== Mus musculus Cdk5r1, Cyclin-dependent kinase 5 activator 1 ==

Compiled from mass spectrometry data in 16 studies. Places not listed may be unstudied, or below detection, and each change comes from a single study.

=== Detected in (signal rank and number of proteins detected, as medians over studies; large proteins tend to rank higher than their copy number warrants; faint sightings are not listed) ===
• striatum; no. 3800 of 8800 (1 study)
• brain; no. 4000 of 7600 (4 studies, 270 to 5400)
• cortex; no. 4000 of 6700 (1 study)
• hippocampus; no. 4300 of 7300 (3 studies, 4100 to 5000)
• hypothalamus; no. 4300 of 6300 (1 study)
• cerebral cortex; no. 4500 of 6900 (4 studies, 4100 to 6000)
• primary neurons; no. 5400 of 9200 (1 study)
• cortical neurons; no. 5200 of 7700 (2 studies, 4400 to 5900)

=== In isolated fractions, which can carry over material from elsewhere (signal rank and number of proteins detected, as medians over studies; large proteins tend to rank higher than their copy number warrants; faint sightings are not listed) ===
• cerebral cortex, cytosol; no. 2000 of 8200 (1 study)
• cerebral cortex, synaptosomes; no. 2100 of 8100 (1 study)

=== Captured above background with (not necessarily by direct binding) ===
• biotinylated proteins captured from hippocampal CA1 pyramidal neurons of mice | PSD95 intrabody-TurboID vs control TurboID, AppNL-G-F mice, 1 month | quantified only in APP 1m PSD95 (n=4)
• biotinylated proteins captured from hippocampal CA1 pyramidal neurons of mice | PSD95 intrabody-TurboID vs control TurboID, wild-type mice, 6 months | quantified only in WT 6m PSD95 (n=4)

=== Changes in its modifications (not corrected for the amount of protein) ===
• S59 phosphorylation (P61809): cortex of 4-6 week-old mice | TrkC D240A;D242A knock-in vs wild type | 1.3× higher (n=4)